Title: Protein abundance in wild-type human WaGa Merkel cell carcinoma cells at 10 days [1-329 of 3950]

WaGa is a Merkel cell polyomavirus-positive human Merkel cell carcinoma line whose growth depends on the viral small T and truncated large T antigens. These wild-type cells, cultured for 10 days, were analysed for whole-cell protein content by label-free mass spectrometry.

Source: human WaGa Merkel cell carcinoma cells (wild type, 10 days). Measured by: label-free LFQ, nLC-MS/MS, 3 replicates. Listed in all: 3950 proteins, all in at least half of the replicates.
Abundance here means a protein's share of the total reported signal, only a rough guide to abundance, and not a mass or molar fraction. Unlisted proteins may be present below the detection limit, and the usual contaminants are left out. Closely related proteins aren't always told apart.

symbol,protein name,amount (%)
TUBA1A/TUBA3D/TUBA3C/…,Tubulin alpha-1A chain,1.4
ACTG1,"Actin, cytoplasmic 2",1.4
TUBB4B/TUBB4A,Tubulin beta-4B chain,1.1
H4C1,Histone H4,0.98
H2AC14/H2AC12/H2AJ/…,Histone H2A type 1-J,0.97
H2BC13/H2BC14/H2BC15/…,Histone H2B type 1-L,0.95
HSP90AA1,Heat shock protein HSP 90-alpha,0.94
EEF1A1/EEF1A1P5,Elongation factor 1-alpha 1,0.87
GAPDH,Glyceraldehyde-3-phosphate dehydrogenase,0.85
PRKDC,DNA-dependent protein kinase catalytic subunit,0.82
HSPD1,"60 kDa heat shock protein, mitochondrial",0.82
H3-7,Histone H3-7,0.82
EEF2,Elongation factor 2,0.75
YWHAE,14-3-3 protein epsilon,0.74
HNRNPK,Heterogeneous nuclear ribonucleoprotein K,0.68
HSPA8,Heat shock cognate 71 kDa protein,0.67
ENO1,Alpha-enolase,0.63
HNRNPA2B1,Heterogeneous nuclear ribonucleoproteins A2/B1,0.63
LGALS7,Galectin-7,0.6
UCHL1,Ubiquitin carboxyl-terminal hydrolase isozyme L1,0.58
PPIA,Peptidyl-prolyl cis-trans isomerase A,0.57
MDH2,"Malate dehydrogenase, mitochondrial",0.55
TPI1,Triosephosphate isomerase,0.51
SLC25A6,ADP/ATP translocase 3,0.49
PRDX2,Peroxiredoxin-2,0.49
DYNC1H1,Cytoplasmic dynein 1 heavy chain 1,0.48
ATP5F1B,"ATP synthase F(1) complex subunit beta, mitochondrial",0.44
CSE1L,Exportin-2,0.42
YWHAZ,14-3-3 protein zeta/delta,0.42
TUBB,Tubulin beta chain,0.4
HNRNPU,Heterogeneous nuclear ribonucleoprotein U,0.39
HMGB1,High mobility group protein B1,0.39
NCL,Nucleolin,0.39
HNRNPM,Heterogeneous nuclear ribonucleoprotein M,0.38
GSTP1,Glutathione S-transferase P,0.37
PGK1,Phosphoglycerate kinase 1,0.36
IDH2,"Isocitrate dehydrogenase [NADP], mitochondrial",0.36
PARP1,Poly [ADP-ribose] polymerase 1,0.35
CKB,Creatine kinase B-type,0.35
ATP5F1A,"ATP synthase F(1) complex subunit alpha, mitochondrial",0.34
HSPA9,"Stress-70 protein, mitochondrial",0.33
ALDOA,Fructose-bisphosphate aldolase A,0.32
HNRNPH1,Heterogeneous nuclear ribonucleoprotein H,0.32
UBA1,Ubiquitin-like modifier-activating enzyme 1,0.32
HNRNPA1/HNRNPA1L2,Heterogeneous nuclear ribonucleoprotein A1,0.32
HSPA2,Heat shock-related 70 kDa protein 2,0.31
NPM1,Nucleophosmin,0.31
DDX39B,Spliceosome RNA helicase DDX39B,0.31
CLTC,Clathrin heavy chain 1,0.31
XRCC6,X-ray repair cross-complementing protein 6,0.31
P4HB,Protein disulfide-isomerase,0.31
HSP90AB1,Heat shock protein HSP 90-beta,0.31
SFPQ,"Splicing factor, proline- and glutamine-rich",0.3
CFL1,Cofilin-1,0.29
PTBP1,Polypyrimidine tract-binding protein 1,0.29
GOT2,"Aspartate aminotransferase, mitochondrial",0.29
DDX17,Probable ATP-dependent RNA helicase DDX17,0.29
CALR,Calreticulin,0.29
HMGB2,High mobility group protein B2,0.28
KRT8,"Keratin, type II cytoskeletal 8",0.28
HNRNPA3,Heterogeneous nuclear ribonucleoprotein A3,0.28
H1-4,Histone H1.4,0.27
ILF3,Interleukin enhancer-binding factor 3,0.27
PDIA3,Protein disulfide-isomerase A3,0.27
HNRNPR,Heterogeneous nuclear ribonucleoprotein R,0.26
CALM3/CALM2/CALM1,Calmodulin-3,0.26
XRCC5,X-ray repair cross-complementing protein 5,0.26
DHX9,ATP-dependent RNA helicase A,0.26
HNRNPD,Heterogeneous nuclear ribonucleoprotein D0,0.25
TRIM28,Transcription intermediary factor 1-beta,0.25
PFN1,Profilin-1,0.25
MTHFD1,"C-1-tetrahydrofolate synthase, cytoplasmic",0.25
HNRNPL,Heterogeneous nuclear ribonucleoprotein L,0.25
EIF4A1,Eukaryotic initiation factor 4A-I,0.24
MCM3,DNA replication licensing factor MCM3,0.24
GANAB,Neutral alpha-glucosidase AB,0.24
HNRNPC,Heterogeneous nuclear ribonucleoproteins C1/C2,0.24
NASP,Nuclear autoantigenic sperm protein,0.23
EZR,Ezrin,0.23
PKM,Pyruvate kinase PKM,0.23
PHGDH,D-3-phosphoglycerate dehydrogenase,0.22
LMNA,Prelamin-A/C,0.22
HSP90B1,Endoplasmin,0.22
CCT5,T-complex protein 1 subunit epsilon,0.22
CCT3,T-complex protein 1 subunit gamma,0.22
CCT2,T-complex protein 1 subunit beta,0.21
SPTAN1,"Spectrin alpha chain, non-erythrocytic 1",0.21
HSPA1B/HSPA1A,Heat shock 70 kDa protein 1B,0.21
CCT8,T-complex protein 1 subunit theta,0.21
CAND1,Cullin-associated NEDD8-dissociated protein 1,0.21
RAN,GTP-binding nuclear protein Ran,0.21
RCC2,Protein RCC2,0.2
APEX1,DNA repair nuclease/redox regulator APEX1,0.2
AHCY,Adenosylhomocysteinase,0.2
MYH9,Myosin-9,0.2
PCBP1,Poly(rC)-binding protein 1,0.2
CCT4,T-complex protein 1 subunit delta,0.2
SET/SETSIP,Protein SET,0.19
SLC3A2,Amino acid transporter heavy chain SLC3A2,0.19
KPNB1,Importin subunit beta-1,0.19
MATR3,Matrin-3,0.19
MCM4,DNA replication licensing factor MCM4,0.19
LDHB,L-lactate dehydrogenase B chain,0.18
ANXA5,Annexin A5,0.18
VDAC2,Non-selective voltage-gated ion channel VDAC2,0.18
HSPA5,Endoplasmic reticulum chaperone BiP,0.18
PA2G4,Proliferation-associated protein 2G4,0.18
TCP1,T-complex protein 1 subunit alpha,0.18
LRPPRC,"Leucine-rich PPR motif-containing protein, mitochondrial",0.18
PGAM1,Phosphoglycerate mutase 1,0.18
EPRS1,Bifunctional glutamate/proline--tRNA ligase,0.18
VCP,Transitional endoplasmic reticulum ATPase,0.18
CANX,Calnexin,0.18
CCER2,Coiled-coil domain-containing glutamate-rich protein 2,0.17
RPS27A/UBA52/UBB/…,Ubiquitin-ribosomal protein eS31 fusion protein,0.17
KHSRP,Far upstream element-binding protein 2,0.17
GDI2,Rab GDP dissociation inhibitor beta,0.17
DPYSL3,Dihydropyrimidinase-related protein 3,0.17
MCM5,DNA replication licensing factor MCM5,0.17
ACTA1/ACTC1/ACTG2/…,"Actin, alpha skeletal muscle",0.17
PRPF8,Pre-mRNA-processing-splicing factor 8,0.17
EEF1G,Elongation factor 1-gamma,0.17
RPL6,Large ribosomal subunit protein eL6,0.17
ACTN4,Alpha-actinin-4,0.17
LMNB1,Lamin-B1,0.17
MIF,Macrophage migration inhibitory factor,0.16
RPSA,Small ribosomal subunit protein uS2,0.16
PHB2,Prohibitin-2,0.16
MCM6,DNA replication licensing factor MCM6,0.16
MCM7,DNA replication licensing factor MCM7,0.16
ACO2,"Aconitate hydratase, mitochondrial",0.16
YWHAQ,14-3-3 protein theta,0.16
HSPE1,"10 kDa heat shock protein, mitochondrial",0.16
ENO2,Gamma-enolase,0.16
PRKCSH,Glucosidase 2 subunit beta,0.16
TALDO1,Transaldolase,0.16
RPN1,Dolichyl-diphosphooligosaccharide--protein glycosyltransferase subunit 1,0.15
RPS3,Small ribosomal subunit protein uS3,0.15
PSIP1,PC4 and SFRS1-interacting protein,0.15
ATP1A1,Sodium/potassium-transporting ATPase subunit alpha-1,0.15
RACK1,Small ribosomal subunit protein RACK1,0.15
SLC25A3,Solute carrier family 25 member 3,0.15
CCT7,T-complex protein 1 subunit eta,0.15
RPL4,Large ribosomal subunit protein uL4,0.14
MCM2,DNA replication licensing factor MCM2,0.14
CCT6A,T-complex protein 1 subunit zeta,0.14
PEBP1,Phosphatidylethanolamine-binding protein 1,0.14
ACAA2,"3-ketoacyl-CoA thiolase, mitochondrial",0.14
HYOU1,Hypoxia up-regulated protein 1,0.14
RPS8,Small ribosomal subunit protein eS8,0.14
SNRNP200,U5 small nuclear ribonucleoprotein 200 kDa helicase,0.14
HNRNPDL,Heterogeneous nuclear ribonucleoprotein D-like,0.14
RPS3A,Small ribosomal subunit protein eS1,0.14
RPL7,Large ribosomal subunit protein uL30,0.14
PHB1,Prohibitin 1,0.14
PABPC1,Polyadenylate-binding protein 1,0.14
LARS1,"Leucine--tRNA ligase, cytoplasmic",0.13
AARS1,"Alanine--tRNA ligase, cytoplasmic",0.13
TKT,Transketolase,0.13
H1-5,Histone H1.5,0.13
YWHAB,14-3-3 protein beta/alpha,0.13
KRT20,"Keratin, type I cytoskeletal 20",0.13
CHGA,Chromogranin-A,0.13
NONO,Non-POU domain-containing octamer-binding protein,0.13
CS,"Citrate synthase, mitochondrial",0.13
UBA2,SUMO-activating enzyme subunit 2,0.13
PRDX1,Peroxiredoxin-1,0.12
RPS12,Small ribosomal subunit protein eS12,0.12
FUS,RNA-binding protein FUS,0.12
IARS1,"Isoleucine--tRNA ligase, cytoplasmic",0.12
STMN1,Stathmin,0.12
TXNDC5,Thioredoxin domain-containing protein 5,0.12
ECH1,"Delta(3,5)-Delta(2,4)-dienoyl-CoA isomerase, mitochondrial",0.12
SYNCRIP,Heterogeneous nuclear ribonucleoprotein Q,0.12
RPL18,Large ribosomal subunit protein eL18,0.12
ANP32A,Acidic leucine-rich nuclear phosphoprotein 32 family member A,0.12
VARS1,Valine--tRNA ligase,0.12
RPL3,Large ribosomal subunit protein uL3,0.12
RBMX,"RNA-binding motif protein, X chromosome",0.12
CRABP1,Cellular retinoic acid-binding protein 1,0.11
MDH1,"Malate dehydrogenase, cytoplasmic",0.11
HNRNPA0,Heterogeneous nuclear ribonucleoprotein A0,0.11
STIP1,Stress-induced-phosphoprotein 1,0.11
SF3B1,Splicing factor 3B subunit 1,0.11
DDX5,Probable ATP-dependent RNA helicase DDX5,0.11
LDHA,L-lactate dehydrogenase A chain,0.11
GPI,Glucose-6-phosphate isomerase,0.11
PARK7,Parkinson disease protein 7,0.11
RPL7A,Large ribosomal subunit protein eL8,0.11
RPS9,Small ribosomal subunit protein uS4,0.11
ILF2,Interleukin enhancer-binding factor 2,0.11
PRDX5,"Peroxiredoxin-5, mitochondrial",0.11
DHX15,ATP-dependent RNA helicase DHX15,0.11
LONP1,"Lon protease homolog, mitochondrial",0.11
PCNA,Proliferating cell nuclear antigen,0.11
XPO1,Exportin-1,0.11
FUBP1,Far upstream element-binding protein 1,0.11
PPIB,Peptidyl-prolyl cis-trans isomerase B,0.1
OXCT1,"Succinyl-CoA:3-ketoacid coenzyme A transferase 1, mitochondrial",0.1
MAP1B,Microtubule-associated protein 1B,0.1
ACLY,ATP-citrate synthase,0.1
DDB1,DNA damage-binding protein 1,0.1
RCN1,Reticulocalbin-1,0.1
EFTUD2,116 kDa U5 small nuclear ribonucleoprotein component,0.1
DLD,"Dihydrolipoyl dehydrogenase, mitochondrial",0.099
FARSB,Phenylalanine--tRNA ligase beta subunit,0.099
RBBP4,Histone-binding protein RBBP4,0.098
NME2,Nucleoside diphosphate kinase B,0.096
TUBA1B,Tubulin alpha-1B chain,0.096
TPR,Nucleoprotein TPR,0.096
SERBP1,SERPINE1 mRNA-binding protein 1,0.096
PTGES3,Prostaglandin E synthase 3,0.095
FH,"Fumarate hydratase, mitochondrial",0.094
SF3B3,Splicing factor 3B subunit 3,0.094
SDHA,"Succinate dehydrogenase [ubiquinone] flavoprotein subunit, mitochondrial",0.093
DARS1,"Aspartate--tRNA ligase, cytoplasmic",0.093
GARS1,Glycine--tRNA ligase,0.093
GTF2I,General transcription factor II-I,0.093
TMPO,"Lamina-associated polypeptide 2, isoform alpha",0.092
TARS1,"Threonine--tRNA ligase 1, cytoplasmic",0.092
SSB,Lupus La protein,0.092
PCBP2,Poly(rC)-binding protein 2,0.092
EIF5A/EIF5AL1,Eukaryotic translation initiation factor 5A-1,0.092
SLC25A5,ADP/ATP translocase 2,0.092
RPN2,Dolichyl-diphosphooligosaccharide--protein glycosyltransferase subunit 2,0.089
RPL10A,Large ribosomal subunit protein uL1,0.089
PAICS,Bifunctional phosphoribosylaminoimidazole carboxylase/phosphoribosylaminoimidazole succinocarboxamide synthetase,0.089
RPL5,Large ribosomal subunit protein uL18,0.089
PRPF19,Pre-mRNA-processing factor 19,0.089
TES,Testin,0.089
RPS20,Small ribosomal subunit protein uS10,0.088
KHDRBS1,"KH domain-containing, RNA-binding, signal transduction-associated protein 1",0.087
RPS19,Small ribosomal subunit protein eS19,0.087
YARS1,"Tyrosine--tRNA ligase, cytoplasmic",0.087
VDAC1,Non-selective voltage-gated ion channel VDAC1,0.087
TAGLN2,Transgelin-2,0.086
DLST,"Dihydrolipoyllysine-residue succinyltransferase component of 2-oxoglutarate dehydrogenase complex, mitochondrial",0.086
EEF1A2,Elongation factor 1-alpha 2,0.085
EIF4A3,Eukaryotic initiation factor 4A-III,0.085
SNRPD2,Small nuclear ribonucleoprotein Sm D2,0.084
RPLP2,Large ribosomal subunit protein P2,0.084
TUBB2B,Tubulin beta-2B chain,0.084
SPTBN1,"Spectrin beta chain, non-erythrocytic 1",0.084
PPA1,Inorganic pyrophosphatase,0.084
DDX1,ATP-dependent RNA helicase DDX1,0.084
HNRNPUL2,Heterogeneous nuclear ribonucleoprotein U-like protein 2,0.084
SNRNP70,U1 small nuclear ribonucleoprotein 70 kDa,0.083
FLNB,Filamin-B,0.082
CD44,CD44 antigen,0.082
RPS4X,"Small ribosomal subunit protein eS4, X isoform",0.082
SRSF1,Serine/arginine-rich splicing factor 1,0.081
IMMT,MICOS complex subunit MIC60,0.081
RPLP0/RPLP0P6,Large ribosomal subunit protein uL10,0.081
DEK,Protein DEK,0.08
MARS1,"Methionine--tRNA ligase, cytoplasmic",0.08
U2AF2,Splicing factor U2AF 65 kDa subunit,0.08
GGH,Gamma-glutamyl hydrolase,0.08
TRAP1,"Heat shock protein 75 kDa, mitochondrial",0.079
SF3A1,Splicing factor 3A subunit 1,0.079
FABP5,Fatty acid-binding protein 5,0.078
RPL13,Large ribosomal subunit protein eL13,0.078
SAE1,SUMO-activating enzyme subunit 1,0.077
FKBP4,Peptidyl-prolyl cis-trans isomerase FKBP4,0.077
UBE2N/UBE2NL,Ubiquitin-conjugating enzyme E2 N,0.077
TOP1,DNA topoisomerase 1,0.077
EIF2S3/EIF2S3B,Eukaryotic translation initiation factor 2 subunit 3,0.076
CKMT1A,"Creatine kinase U-type, mitochondrial",0.076
TXN,Thioredoxin,0.075
SYNE2,Nesprin-2,0.075
ERP29,Endoplasmic reticulum resident protein 29,0.075
NARS1,"Asparagine--tRNA ligase, cytoplasmic",0.075
KRT18,"Keratin, type I cytoskeletal 18",0.075
RPS7,Small ribosomal subunit protein eS7,0.075
SNRPB/SNRPN,Small nuclear ribonucleoprotein-associated proteins B and B',0.075
GMPS,GMP synthase [glutamine-hydrolyzing],0.074
FKBP3,Peptidyl-prolyl cis-trans isomerase FKBP3,0.074
RPL12,Large ribosomal subunit protein uL11,0.074
CPE,Carboxypeptidase E,0.074
ATP2A2,Sarcoplasmic/endoplasmic reticulum calcium ATPase 2,0.074
MSH6,DNA mismatch repair protein Msh6,0.073
PRDX4,Peroxiredoxin-4,0.073
ALYREF,THO complex subunit 4,0.073
PPP2R1A,Serine/threonine-protein phosphatase 2A 65 kDa regulatory subunit A alpha isoform,0.073
HADH,"Hydroxyacyl-coenzyme A dehydrogenase, mitochondrial",0.073
RPL27,Large ribosomal subunit protein eL27,0.072
RPS16,Small ribosomal subunit protein uS9,0.072
RPS5,Small ribosomal subunit protein uS7,0.072
FSCN1,Fascin,0.072
UQCRC1,"Cytochrome b-c1 complex subunit 1, mitochondrial",0.071
TUFM,"Elongation factor Tu, mitochondrial",0.07
PSMD2,26S proteasome non-ATPase regulatory subunit 2,0.07
IQGAP1,Ras GTPase-activating-like protein IQGAP1,0.07
SRSF3,Serine/arginine-rich splicing factor 3,0.07
PSMA6,Proteasome subunit alpha type-6,0.07
ATIC,Bifunctional purine biosynthesis protein ATIC,0.069
SOD1,Superoxide dismutase [Cu-Zn],0.069
NPEPPS,Puromycin-sensitive aminopeptidase,0.069
RPL8,Large ribosomal subunit protein uL2,0.069
HNRNPUL1,Heterogeneous nuclear ribonucleoprotein U-like protein 1,0.068
MSH2,DNA mismatch repair protein Msh2,0.068
SNRPD3,Small nuclear ribonucleoprotein Sm D3,0.068
CTSD,Cathepsin D,0.068
HNRNPF,Heterogeneous nuclear ribonucleoprotein F,0.068
PDIA6,Protein disulfide-isomerase A6,0.067
RPL15,Large ribosomal subunit protein eL15,0.067
CLIC1,Chloride intracellular channel protein 1,0.067
RTCB,RNA-splicing ligase RtcB homolog,0.067
WARS1,"Tryptophan--tRNA ligase, cytoplasmic",0.067
ST13/ST13P5/ST13P4,Hsc70-interacting protein,0.066
PSPC1,Paraspeckle component 1,0.066
API5,Apoptosis inhibitor 5,0.066
CHD4,Chromodomain-helicase-DNA-binding protein 4,0.066
RARS1,"Arginine--tRNA ligase, cytoplasmic",0.066
PSMA1,Proteasome subunit alpha type-1,0.066
PSMA7,Proteasome subunit alpha type-7,0.066
SHMT2,"Serine hydroxymethyltransferase, mitochondrial",0.065
SF3B2,Splicing factor 3B subunit 2,0.065
PCK2,"Phosphoenolpyruvate carboxykinase [GTP], mitochondrial",0.065
LMNB2,Lamin-B2,0.065
FEN1,Flap endonuclease 1,0.065
GART,Trifunctional purine biosynthetic protein adenosine-3,0.065
DDX3X,ATP-dependent RNA helicase DDX3X,0.064
TXNRD1,"Thioredoxin reductase 1, cytoplasmic",0.064
HUWE1,E3 ubiquitin-protein ligase HUWE1,0.064
EIF3A,Eukaryotic translation initiation factor 3 subunit A,0.063
PRMT1,Protein arginine N-methyltransferase 1,0.063
EEF1B2,Elongation factor 1-beta,0.063
ECHS1,"Enoyl-CoA hydratase, mitochondrial",0.063
TOMM70,Mitochondrial import receptor subunit TOM70,0.063

Cytoskeletal proteins, histones, translation factors and chaperones dominate, with DNA repair factors PRKDC, PARP1 and XRCC6 also ranking high. Neuroendocrine-associated UCHL1 and creatine kinase B are abundant, and galectin-7 is prominent in this line.